# SFXN1 – Sidoreflexin in Cavia porcellus

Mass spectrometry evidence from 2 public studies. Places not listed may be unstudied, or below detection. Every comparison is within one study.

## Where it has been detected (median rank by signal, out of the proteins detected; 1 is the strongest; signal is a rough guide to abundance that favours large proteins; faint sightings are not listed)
* retina [#1200 of 6600 (1 study)]
* choroid [#1300 of 6700 (1 study)]
* sclera [#1700 of 6100 (1 study)]

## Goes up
* left ventricle free wall of guinea pig hearts; aortic constriction plus isoproterenol heart failure vs sham control: 1.6× (n=4)